== Rab3il1 (Guanine nucleotide exchange factor for Rab-3A), Mus musculus [Q8VDV3] ==

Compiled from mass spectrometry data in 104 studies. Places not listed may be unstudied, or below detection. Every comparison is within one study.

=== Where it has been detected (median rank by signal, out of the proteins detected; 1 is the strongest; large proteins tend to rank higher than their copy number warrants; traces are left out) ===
• liver endothelial cells; #660 of 4100 (1 study)
• reticulocytes; #530 of 2000 (1 study)
• cultured microglia; #1100 of 7000 (1 study)
• splenic red pulp macrophages; #1100 of 6400 (1 study)
• microglia; #1100 of 6100 (8 studies, middle half 890 to 1400)
• bone marrow-derived macrophages; #1400 of 5100 (11 studies, middle half 1200 to 1900)
• bone marrow; #1700 of 7600 (2 studies, 1600 to 1900)
• J774A.1 cells; #1600 of 5900 (1 study)
• dorsal root ganglion macrophages; #960 of 1900 (1 study)
• RAW264.7 cells; #1800 of 5300 (3 studies, 1700 to 2400)
• gonadal adipose tissue; #2400 of 6400 (1 study)
• gonadal white adipocytes; #2600 of 7600 (1 study)
• skin; #1600 of 2600 (1 study)
• macrophages; #2400 of 5500 (2 studies, 2000 to 2700)
• right atrium; #2400 of 5500 (1 study)
• oocytes and preimplantation embryos; #1700 of 2600 (1 study)
• subcutaneous white adipose tissue; #2800 of 7100 (2 studies, 1900 to 3700)
• right ventricle; #2400 of 5100 (1 study)
• left atrium; #2500 of 5500 (1 study)
• immortalized bone marrow-derived macrophages; #2200 of 3900 (4 studies, 1100 to 2800)
• spinal cord macrophages; #3200 of 8400 (1 study)
• cortical GFP-negative cells; #2200 of 3900 (2 studies, 1700 to 2700)
• spleen; #3000 of 7000 (10 studies, middle half 2300 to 3700)
• Hoxb8-derived macrophages; #2400 of 4300 (1 study)
• oocytes; #2200 of 3600 (2 studies)
• BV-2 cells; #3300 of 8100 (1 study)
• preosteoclasts; #2700 of 5600 (1 study)
• femur; #3000 of 6200 (1 study)
• morula; #2500 of 4300 (2 studies, 1800 to 3100)
• left ventricle; #2700 of 4900 (1 study)
• inhibitory forebrain neurons; #2400 of 3800 (1 study)
• pelvis; #3100 of 6100 (1 study)
• adipose tissue; #3200 of 6500 (1 study)
• blastocyst; #2700 of 4400 (3 studies, 2600 to 3900)
• testis; #3500 of 7200 (4 studies, 1000 to 4400)
• mammary xenograft tumor (Homo sapiens with Mus musculus); #3800 of 8300 (1 study)
• forearm bone; #3400 of 6400 (1 study)
• full-grown oocytes; #2800 of 4200 (1 study)
• pancreas; #4100 of 7900 (1 study)
• skin fibroblasts; #3400 of 5400 (1 study)
• visceral adipose tissue; #4400 of 8700 (1 study)
• kidney; #4200 of 7900 (5 studies, 1600 to 5400)
• liver sinusoidal endothelial cells; #3800 of 6500 (1 study)
• embryonic fibroblasts; #4300 of 8000 (2 studies, 3800 to 4700)
• BMA3.1A7 cells; #3600 of 5500 (1 study)
• immortalized macrophages; #3400 of 4900 (1 study)
• N9 microglia; #3900 of 6300 (1 study)
• mini-oocytes; #3900 of 6000 (1 study)
• epididymal white adipose tissue; #4300 of 6700 (2 studies, 4200 to 4300)
• lung; #4800 of 8300 (2 studies, 3500 to 6200)
• brain; #5300 of 9900 (1 study)
• sciatic nerve; #4500 of 7000 (3 studies, 4100 to 4600)
• kidney tubules; #4500 of 6600 (1 study)
• subcutaneous adipose tissue; #5200 of 8700 (1 study)
• spinal cord; #4700 of 6900 (1 study)
• IMG microglial cells; #5200 of 8100 (1 study)
• forebrain; #5100 of 7600 (1 study)
• thoracic aorta; #5300 of 7900 (1 study)
• striatum; #5400 of 7800 (1 study)
• ovary; #5500 of 7900 (1 study)
• liver; #6400 of 9700 (2 studies, 6200 to 6600)
• kidney glomerulus; #6100 of 8800 (1 study)
• glomeruli; #6700 of 9700 (1 study)

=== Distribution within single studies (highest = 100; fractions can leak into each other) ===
• microglia 100, cultured microglia 81, BV-2 cells 10
• spleen 100, subcutaneous white adipose tissue 64, bone marrow 55, kidney 42, down to brain 10

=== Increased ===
• mTOR inhibitor (5 days) vs normal E4.5 — single pre-implantation mouse embryos — 1.5x (n=4)
• GATA-2 -77 enhancer mutant vs wild type — FACS-sorted blood progenitor cells from mice — 1.7x (n=3)
• Compound 27 Elovl1 inhibitor (5 days) vs vehicle — cytoplasmic fraction of bone marrow cells from INR leukemic mice co-cultured with bone marrow endothelial cells — 2.1x (n=3)
• Compound 27 Elovl1 inhibitor (7 days) vs vehicle — membrane fraction of bone marrow cells from INR leukemic mice co-cultured with bone marrow endothelial cells — 2.1x (n=3)
• DSS colitis day 10 vs healthy — decellularized extracellular matrix of colon from mice — 2x (n=5)
• 8 weeks high-fat diet vs 8 weeks regular chow — epididymal visceral white adipose tissue of mice — 5.9x (n=5)
• 4 weeks high-fat diet then 4 weeks chow vs 8 weeks regular chow — epididymal visceral white adipose tissue of mice — 3.8x (n=5)
• Kdm5b knockout pool vs wild type — immortalized adult-derived mouse microglial (IMG) cells — 1.7x (n=3)
• Slc6a6 (TauT) knockout vs wild type — Lin-negative leukemia stem cells sorted from spleens of leukemic mice — 1.9x (n=5)
• postnatal day 5 vs day 2 — oocytes isolated from mouse ovaries — 4.4x (n=6)
• round spermatids vs late diplotene spermatocytes — sorted male germ cells from mouse testis — quantified only in Round spermatids (n=3)
• imiquimod with vehicle gel vs vehicle gel only — back skin of adult mice — 1.6x (n=6)

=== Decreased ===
• L-carnitine vs none, both under mTOR inhibitor for 2 days — single pre-implantation mouse embryos — 2x (n=5)
• FOXO inhibitor vs none, both under mTOR inhibitor for 5 days — single pre-implantation mouse embryos — 1.8x (n=4)
• methyl beta-cyclodextrin (24 h) vs vehicle — membrane fraction of bone marrow cells from INR leukemic mice cultured ex vivo — 2.3x (n=3)
• CYLD-deficient vs wild-type, day 4 of reprogramming — mouse embryonic fibroblasts and early iPSC colonies during reprogramming with Yamanaka factors — 1.5x (n=3)
• LPS (24 h) vs untreated, in wild type cells — immortalized adult-derived mouse microglial (IMG) cells — 1.7x (n=3)
• LPS (6 h) vs untreated — immortalized mouse macrophages (wild type) — 2.6x (n=3)
• LPS (24 h) vs untreated — immortalized mouse macrophages (wild type) — 19x (n=3)
• LPS (6 h) vs untreated, in MARCKS knockout cells — immortalized mouse macrophages with CRISPR MARCKS knockout — 2.9x (n=3)
• LPS (24 h) vs untreated, in MARCKS knockout cells — immortalized mouse macrophages with CRISPR MARCKS knockout — 4.6x (n=3)
• Neisseria OMVs (50 µg/mL, 24 h) vs PBS — mouse macrophages in culture — 1.6x (n=3)
• poly(I:C) (10 µg/ml, 24 h) vs untrained — macrophages differentiated in culture from mouse Hoxb8 progenitors with M-CSF — 1.7x (n=4)
• APP NL-G-F knock-in vs wild type, 12 months old — CD11b-positive microglia isolated from cerebrum of mice — 1.6x (n=3)
• 4F mini-oocytes (day 21) vs in vivo fully grown oocytes — oocyte-like cells (mini-oocytes) induced in culture from mouse embryonic stem cells vs fully grown oocytes collected from ovaries of mice — 1.6x (n=3)
• 8F mini-oocytes (day 21) vs in vivo fully grown oocytes — oocyte-like cells (mini-oocytes) induced in culture from mouse embryonic stem cells vs fully grown oocytes collected from ovaries of mice — 1.6x (n=3)
• Maea conditional knockout (Vav1-Cre) vs wild type — sorted blood reticulocytes of mice — 1.6x (n=2)
• zygotene vs leptotene spermatocytes — sorted male germ cells from mouse testis — quantified only in Leptotene (n=3)
• 4 weeks vs 1 week of age — spleen of C57BL/6J mice — 1.6x (n=10)
• cold (5 °C) vs thermoneutral (30 °C), 3 weeks — subcutaneous white adipose tissue of male C57BL/6J mice — 1.5x (n=5)
• Mov10l1 conditional knockout vs littermate control — testes of adult mice — 4.4x (n=5)

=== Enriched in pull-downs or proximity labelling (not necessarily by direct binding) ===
• APEX2-CDK3 proximity labeling vs control AAV — biotin-phenol proximity-labeled streptavidin pull-downs from AAV-infected primary mouse cortical neurons — quantified only in APEX2-CDK3 (n=3)
• C15-TurboID proximity labeling vs 802-TurboID control — streptavidin pull-downs from mouse cells expressing ectromelia virus C15 protein constructs — 3.6x (n=5)

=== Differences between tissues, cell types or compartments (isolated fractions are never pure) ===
• kidney vs brain — Mus musculus — 1.9x higher (n=2)

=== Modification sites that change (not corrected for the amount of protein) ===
• S169 phosphorylation (Q8VDV3): insulin (100 nM, 10 min) vs no insulin, in control cells — mouse 3T3-L1 adipocytes differentiated in culture — 2.3x higher (n=6)
• S169 phosphorylation (Q8VDV3): insulin (100 nM, 10 min) vs no insulin, in MPQ-treated cells — mouse 3T3-L1 adipocytes differentiated in culture — 2.2x higher (n=4)
• S169 phosphorylation (Q8VDV3): chronic insulin vs untreated, both insulin-stimulated — mouse 3T3-L1 adipocytes differentiated in culture — 1.9x lower (n=4)
• S169 phosphorylation (Q8VDV3): dexamethasone vs untreated, both insulin-stimulated — mouse 3T3-L1 adipocytes differentiated in culture — 2.9x lower (n=4); this study has 3 more such comparisons
• S180 phosphorylation (Q8VDV3): HBSS starvation (1 h) vs fed DMEM, in ULK1-re-expressing cells — ULK1/ULK2 double knockout mouse embryonic fibroblasts — 2.6x lower (n=5)
• S180 phosphorylation (Q8VDV3): 4OHT induction of cRAF-ErT2 (2 h) vs non-induced, both with DMSO — Erk1-knockout, Erk2-null mouse embryonic stem cells expressing analogue-sensitive Erk2 Q103A and inducible cRAF-ErT2 — 1.9x higher (n=3)
• S180 phosphorylation (Q8VDV3): 1-NM-PP1 vs DMSO pretreatment, both with 4OHT induction — Erk1-knockout, Erk2-null mouse embryonic stem cells expressing analogue-sensitive Erk2 Q103A and inducible cRAF-ErT2 — 1.6x lower (n=3)
• S69 phosphorylation (Q8VDV3): HBSS starvation (1 h) vs fed DMEM, in ULK1-re-expressing cells — ULK1/ULK2 double knockout mouse embryonic fibroblasts — 2.7x lower (n=5)